Mus musculus Ecrg4 – Augurin [Q99LS0]

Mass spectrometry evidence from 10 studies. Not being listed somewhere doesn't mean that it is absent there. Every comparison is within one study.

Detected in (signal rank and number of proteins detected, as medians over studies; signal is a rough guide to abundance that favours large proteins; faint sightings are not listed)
- cerebrospinal fluid [rank 130 of 1100 (7 studies, 94 to 450)]
- tendon [rank 1600 of 3600 (1 study)]

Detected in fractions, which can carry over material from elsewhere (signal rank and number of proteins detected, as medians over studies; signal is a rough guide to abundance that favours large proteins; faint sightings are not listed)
- astrocytes, culture medium [rank 220 of 3400 (1 study)]

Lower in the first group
- cerebrospinal fluid of mice; A30P alpha-synuclein transgenic vs wild type, at 18 months of age: 1.6-fold (n=6)
- cerebrospinal fluid of mice; 18 months vs 3 months of age, A30P transgenic: 1.9-fold (n=6)
- cerebrospinal fluid of 3-month-old C57BL/6J mice; pexidartinib (PLX3397) microglia depletion vs untreated control: 1.5-fold (n=9)

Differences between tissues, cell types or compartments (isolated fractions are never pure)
- Mus musculus membranes; lung vs liver: 4.3-fold lower (n=3)